Title: Canis lupus RAB5A (Ras-related protein Rab-5A)

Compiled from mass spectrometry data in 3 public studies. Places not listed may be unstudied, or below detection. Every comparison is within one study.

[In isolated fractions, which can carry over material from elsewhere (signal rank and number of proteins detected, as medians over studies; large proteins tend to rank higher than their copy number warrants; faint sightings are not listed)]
- cerebrospinal fluid, extracellular vesicles  #310 of 1300 (1 study)
- dog uterine stromal cells, extracellular vesicles  #660 of 2200 (1 study)

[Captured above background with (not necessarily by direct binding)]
- claudin 10b pull-down vs GFP alone, in anti-GFP pull-downs from MDCK-C7 cells expressing tagged human claudins or GFP: 2.6× (n=4)
- claudin 12 pull-down vs GFP alone, in anti-GFP pull-downs from MDCK-C7 cells expressing tagged human claudins or GFP: 2.7× (n=4)
- claudin 15 pull-down vs GFP alone, in anti-GFP pull-downs from MDCK-C7 cells expressing tagged human claudins or GFP: 2.4× (n=4)
- claudin 18.1 pull-down vs GFP alone, in anti-GFP pull-downs from MDCK-C7 cells expressing tagged human claudins or GFP: 3× (n=4); this study has 2 more such comparisons

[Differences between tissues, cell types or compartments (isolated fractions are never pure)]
- SEC fraction 3 (EV-enriched) vs intact CSF, in pooled cerebrospinal fluid from dogs: 22× higher (n=3)
- SEC fraction 3 vs SEC fraction 4, in pooled cerebrospinal fluid from dogs: 4.2× higher (n=3)
- SEC fraction 3 vs SEC fraction 5, in pooled cerebrospinal fluid from dogs: 9.6× higher (n=3)